Title: Cavia porcellus RDX – FERM domain-containing protein

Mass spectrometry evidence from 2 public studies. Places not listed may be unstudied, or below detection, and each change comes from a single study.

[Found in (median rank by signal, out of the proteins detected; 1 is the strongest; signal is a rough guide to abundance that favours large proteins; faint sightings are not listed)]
- sclera; #330 of 6100 (1 study)
- retina; #350 of 6600 (1 study)
- choroid; #360 of 6700 (1 study)
- cochlea; #630 of 1300 (1 study)